# ARCN1 Coatomer subunit delta, Felis catus [A0A337SNU7]

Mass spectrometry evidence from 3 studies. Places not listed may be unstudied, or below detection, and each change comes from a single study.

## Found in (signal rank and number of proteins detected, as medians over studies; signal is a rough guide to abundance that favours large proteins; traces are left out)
  renal cortex	rank 450 of 2600 (1 study)
  oocytes	rank 640 of 3200 (1 study)
  renal medulla	rank 660 of 2400 (1 study)
  connective tissue	rank 1200 of 1800 (1 study)